Title: Coatomer subunit delta (Arcn1) in Cricetulus griseus

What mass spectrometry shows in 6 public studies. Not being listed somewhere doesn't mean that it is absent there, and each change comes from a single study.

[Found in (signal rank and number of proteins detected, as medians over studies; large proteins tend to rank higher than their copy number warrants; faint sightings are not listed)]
* CHO-K1 cells | no. 350 of 3000 (5 studies, 150 to 780)
* CHO-K1GS cells | no. 630 of 4700 (1 study)
* CHO cells | no. 450 of 1100 (1 study)